**Rhodotorula toruloides RHTO_02616, O-acetylhomoserine aminocarboxypropyltransferase [M7XKI3]**

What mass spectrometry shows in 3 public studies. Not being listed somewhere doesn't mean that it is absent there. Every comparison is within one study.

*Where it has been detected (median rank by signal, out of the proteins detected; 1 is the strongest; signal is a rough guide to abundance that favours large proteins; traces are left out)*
* cultured cells [rank 870 of 2800 (3 studies, 710 to 1100)]

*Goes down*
* Rhodotorula toruloides CBS 14 cells grown in batch bioreactor cultures under nitrogen limitation; xylose vs glucose as sole carbon source: 1.6x (n=3)
* Rhodotorula toruloides cells grown on xylose in batch bioreactors; 120 h stationary phase vs 48 h exponential phase: 1.8x (n=3)
* Rhodotorula toruloides cells grown on xylose in batch bioreactors; adapted strain with 20 mmol/L H2O2 (171 h) vs parental strain without H2O2 (168 h), both in late stationary phase: 3.3x (n=3)